## ABCD4 – Lysosomal cobalamin transporter ABCD4 in Homo sapiens

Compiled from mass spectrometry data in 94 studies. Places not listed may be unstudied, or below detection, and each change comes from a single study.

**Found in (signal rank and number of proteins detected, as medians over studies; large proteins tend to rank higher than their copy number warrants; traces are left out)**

• iPSC-derived macrophages | rank 1900 of 9100 (1 study)
• proximal tubular epithelial cells | rank 2600 of 6400 (1 study)
• kidney tubules | rank 2400 of 5000 (1 study)
• A431 cells | rank 3200 of 7900 (1 study)
• hepatocytes | rank 3000 of 5100 (3 studies, 2000 to 3200)
• macrophages | rank 2700 of 3900 (1 study)
• iPSC-derived midbrain progenitor cells | rank 3600 of 6700 (1 study)
• liver | rank 3700 of 7000 (3 studies, 2200 to 3800)
• adrenal gland | rank 3700 of 6900 (2 studies, 3400 to 3900)
• KYSE-270 cells | rank 4100 of 8300 (1 study)
• kidney tubulointerstitium | rank 3800 of 6800 (1 study)
• 2-cell embryo | rank 3600 of 6100 (1 study)
• HAP1 cells | rank 4000 of 7100 (1 study)
• monocyte-derived macrophages | rank 3900 of 6300 (2 studies, 3700 to 4100)
• cultured adipocytes | rank 3800 of 6000 (1 study)
• SK-MEL-2 cells | rank 4400 of 8000 (1 study)
• D283 Med cells | rank 5000 of 9600 (1 study)
• retinal pigment epithelium | rank 4300 of 7100 (1 study)
• CD4+ T cells | rank 4600 of 7700 (1 study)
• SW480 cells | rank 4800 of 8200 (2 studies, 4600 to 5100)
• NCI-H2030 cells | rank 4700 of 7900 (1 study)
• Jurkat cells | rank 4600 of 7500 (1 study)
• liver spheroids | rank 4100 of 5900 (1 study)
• iPSC-derived astrocytes (Homo sapiens with JC polyomavirus) | rank 4800 of 7600 (1 study)
• LM2 cells | rank 4600 of 7100 (1 study)
• U2OS cells | rank 5300 of 9300 (2 studies, 4000 to 6600)
• intestinal organoid monolayers (Homo sapiens with microbial community) | rank 4400 of 6300 (1 study)
• HaCaT cells | rank 5000 of 8100 (2 studies, 4500 to 5400)
• umbilical vein endothelial cells | rank 4500 of 6500 (1 study)
• Ewing sarcoma cells | rank 4800 of 7300 (1 study)
• HaCaT cells (Homo sapiens with Human alphaherpesvirus 1) | rank 4600 of 6600 (1 study)
• SW620 cells | rank 5000 of 7900 (1 study)
• valve interstitial cells | rank 5000 of 7600 (1 study)
• microglia | rank 4900 of 7200 (1 study)
• NCI-H660 cells | rank 5700 of 9500 (1 study)
• MDA-MB-231 cells | rank 5900 of 9400 (3 studies, 5400 to 5900)
• iPSC-derived cardiomyocytes | rank 6400 of 11000 (1 study)
• BLM cells | rank 5300 of 7700 (1 study)
• LPS141 cells | rank 5500 of 8200 (1 study)
• SK-MEL-147 cells | rank 5400 of 8000 (1 study)
• A549 cells | rank 5900 of 9300 (3 studies, 4300 to 6000)
• COR-L24 cells | rank 5700 of 8500 (1 study)
• medulloblastoma | rank 5600 of 8200 (1 study)
• medulloblastoma tumor | rank 5700 of 8300 (1 study)
• PSN1 cells | rank 5900 of 8900 (1 study)
• HEK293T cells | rank 6100 of 9200 (2 studies, 5500 to 6700)
• HUVEC | rank 6000 of 8900 (2 studies, 5600 to 6500)
• embryoid bodies | rank 6400 of 9500 (1 study)
• kidney tubular epithelial cells | rank 6400 of 9200 (1 study)
• Huh7 cells | rank 7300 of 11000 (1 study)
• HEK293 cells | rank 7500 of 11000 (1 study)

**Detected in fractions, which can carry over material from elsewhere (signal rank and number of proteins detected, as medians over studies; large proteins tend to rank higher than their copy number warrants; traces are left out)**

• A549 cells, late endosomes (Homo sapiens with Influenza A virus) | rank 670 of 7200 (1 study)
• HEK293T cells, lysosomes | rank 730 of 2600 (1 study)
• A549 cells, early endosomes (Homo sapiens with Influenza A virus) | rank 2100 of 7400 (1 study)

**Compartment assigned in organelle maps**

• Golgi apparatus, including endosome and lysosome | MCF7 cells, U251 cells
• endoplasmic reticulum | HEK293 cells, SGBS adipocytes

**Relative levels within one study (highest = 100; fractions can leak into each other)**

• MDA-MB-157 cells 100, T47D cells 65, HCC38 cells 43, HCC1419 cells 41, down to BT-20 cells 31
• hepatocytes 100, Kupffer cells 11, hepatic stellate cells 4, liver sinusoidal endothelial cells 2
• NALM-16 cells 100, PEER cells 51, ALL-SIL cells 49, BE-13 cells 48, down to KARPAS-45 cells 20
• KYSE-270 cells 100, COR-L24 cells 36, SU.86.86 cells 31, TT cells 8
• A431 cells 100, SK-MEL-2 cells 47, NCI-H2030 cells 38, Jurkat cells 35, down to K562 cells 10
• fractions of HEK293T cells: REEP5-positive ER membrane vesicles 100, microsomes 29, whole 14
• fractions of MDA-MB-231 cells: small extracellular vesicles 100, blebbisomes 57, motile vesicles 40, large extracellular vesicles 24

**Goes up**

• Torin plus ATR inhibitor vs Torin alone [cultured human cells (FamC set)]: 1.8-fold (n=4)
• Torin plus ATR inhibitor vs Torin alone [cultured human cells (FamB set)]: 1.7-fold (n=4)
• STM METTL3 inhibitor vs DMSO [cultured human cells]: 1.4-fold (n=4)
• conversion into adipocyte-like cells vs non-converted fibroblasts [normal human dermal fibroblasts cultured in vitro]: 6.9-fold (n=6)
• doxycycline-induced SPG7 E409Q vs uninduced (DMSO) [human HEK cells with inducible His-tagged SPG7]: 1.6-fold (n=5)
• 14 days on 2D polystyrene vs day 0 [CD34-positive hematopoietic stem cells from mobilized peripheral blood of healthy donors, expanded in vitro]: 1.9-fold (n=4)
• serum-free substitute vs fetal bovine serum at seeding, 2 weeks culture [3D spheroids of primary human hepatocytes]: quantified only in Serum-free week 2 (n=4)
• Torin2 (24 h) vs DMSO [human HMC3 microglial cells]: 2.6-fold (n=3)
• Ngn2-induced neurons (18 days) vs hiPSCs [human hiPSC-derived Ngn2-induced neurons vs human hiPSCs]: 9.8-fold (n=2)
• day 4 of differentiation vs day 0 iPSCs [human Ff-I01 iPSCs differentiated into hepatocyte-like cells in 2D culture]: 2.9-fold (n=2)
• day 7 of differentiation vs day 0 iPSCs [human Ff-I01 iPSCs differentiated into hepatocyte-like cells in 2D culture]: 3.2-fold (n=3)
• day 9 of differentiation vs day 0 iPSCs [human Ff-I01 iPSCs differentiated into hepatocyte-like cells in 2D culture]: 2.2-fold (n=3)
• day 11 of differentiation vs day 0 iPSCs [human Ff-I01 iPSCs differentiated into hepatocyte-like cells in 2D culture]: 1.5-fold (n=3); this study has 3 more such comparisons
• apical-out suspension culture vs Matrigel culture, both in differentiation medium for 6 days [human jejunal enteroids derived from adult stem cells]: 6.1-fold (n=4)
• MYLIP knockdown vs non-targeting control [lysosomes isolated by Lyso-IP from human K562 CRISPRi cells (total lysosomal extract)]: 1.5-fold (n=3)
• hepatocellular carcinoma vs intrahepatic cholangiocarcinoma on normal liver [fresh-frozen tumour tissue from patients with liver or bile duct cancers]: 9.9-fold (n=6)
• TGF-β1 (10 days) vs untreated [human MCF10A cells]: 1.3-fold (n=2)
• long-term estrogen-deprived (LTED) vs parental, both serum-starved and unstimulated [human MCF7 breast cancer cells]: 2-fold (n=3)
• long-term estrogen deprivation vs parental regular medium [human MCF7 breast cancer cells]: 2-fold (n=3)
• radioresistant vs parental (radiosensitive) [human MDA-MB-231 triple-negative breast cancer cells]: 2-fold (n=3)
• DOT1L inhibitor plus EZH2 inhibitor vs DMSO [human OCI-Ly8 diffuse large B cell lymphoma cells]: 1.7-fold (n=4)
• day 59 duct-like organoids vs day 13 pancreatic progenitors [pancreatic cells differentiated in vitro from human embryonic stem cell line HUES8]: 1.5-fold (n=3)
• day 8 vs day 0 of neuronal induction, 2D culture [human ReNcell neural stem cells differentiated into neurons]: 1.8-fold (n=2)
• day 18 vs day 0 of neuronal induction, 2D culture [human ReNcell neural stem cells differentiated into neurons]: 2.2-fold (n=2)
• day 8 vs day 0 of neuronal induction, 3D culture [human ReNcell neural stem cells differentiated into neurons]: 1.4-fold (n=2)
• day 18 vs day 0 of neuronal induction, 3D culture [human ReNcell neural stem cells differentiated into neurons]: 1.8-fold (n=2)
• differentiation for 10 days vs undifferentiated, wild type [human SH-SY5Y neuroblastoma cells]: 2-fold (n=3)
• chloroquine vs untreated [small extracellular vesicles from human triple-negative breast cancer cells]: 1.4-fold (n=3)

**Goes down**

• gemcitabine (20 nM, 24 h) vs untreated [human A375 melanoma cells]: 1.6-fold (n=3)
• development group (neonates and infants) vs children and adults [brain microvessels isolated from post-mortem human cortex]: 3.3-fold (n=10)
• embryoid bodies vs iPSCs [embryoid bodies differentiated from human hi12 iPSCs vs human hi12 induced pluripotent stem cells]: 1.4-fold (n=3)
• STIL vs FOXJ1-negative epithelium [laser-microdissected epithelial cells from human fallopian tube lesions and high-grade serous carcinoma]: 1.6-fold (n=8)
• chronic heat stress 39 °C for 1 day vs 37 °C, wild type [human HEK293T cells]: 1.8-fold (n=3)
• induced hepatocytes vs iPSCs, both control [induced hepatocytes differentiated from human iPSCs in culture vs human induced pluripotent stem cells]: quantified only in iPSC control (n=5)
• day 1 vs day 0 of neuronal differentiation [H9 human embryonic stem cells differentiating into induced neurons by NGN2 induction]: 1.4-fold (n=2)
• day 2 vs day 0 of neuronal differentiation [H9 human embryonic stem cells differentiating into induced neurons by NGN2 induction]: 1.5-fold (n=2)
• day 4 vs day 0 of neuronal differentiation [H9 human embryonic stem cells differentiating into induced neurons by NGN2 induction]: 1.3-fold (n=2)
• day 8 vs day 0 of neuronal differentiation [H9 human embryonic stem cells differentiating into induced neurons by NGN2 induction]: 1.4-fold (n=2)
• day 10 vs day 0 of neuronal differentiation [H9 human embryonic stem cells differentiating into induced neurons by NGN2 induction]: 1.4-fold (n=2)
• day 17 of differentiation vs day 0 [human induced pluripotent stem cells differentiated into keratinocytes in culture]: 1.6-fold (n=5)
• ATP6V1E1 knockdown vs non-targeting control [lysosomes isolated by Lyso-IP from human K562 CRISPRi cells (total lysosomal extract)]: 2.3-fold (n=3)
• 48 h after enzymatic dissociation vs undissociated monolayer [human induced pluripotent stem cell-derived retinal pigment epithelium monolayers]: 1.4-fold (n=3)
• reconditioning with whole blood vs decellularized [tissue-engineered human veins]: 1.4-fold (n=15)

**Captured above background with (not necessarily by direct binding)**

• N-terminally FLAG-HA-tagged FAM98A pull-down vs parental cells without construct [anti-FLAG pull-downs from human HEK Flp-In T-REx 293 cells]: 2.3-fold (n=3)
• E273T envelope pull-down vs control pull-down [anti-FLAG pull-downs from human HaCaT keratinocytes expressing FLAG-tagged dengue virus envelope protein]: quantified only in HaCaT E273T (n=3)
• TurboID-TMEM120A vs TurboID-NES [streptavidin pull-downs from ER membrane fractions of human HEK293T cells treated with oleic acid]: 5.3-fold (n=3)
• 3D spheres enriched for cancer stem cells vs adherent 2D culture [primary high-grade serous ovarian cancer cells derived from patient ascites and cultured ex vivo]: 2.3-fold (n=10)

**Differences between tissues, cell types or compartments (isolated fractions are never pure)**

• late vs early endosomes, infected without amphotericin B [Homo sapiens A549 cells]: 4.6-fold higher (n=3)
• hepatic stellate cells vs hepatocytes [Homo sapiens]: 14-fold lower (n=3)
• liver sinusoidal endothelial cells vs hepatocytes [Homo sapiens]: 23-fold lower (n=3)
• MoVes vs small EVs [extracellular vesicles from human MDA-MB-231 breast cancer cells]: 2.4-fold lower (n=3)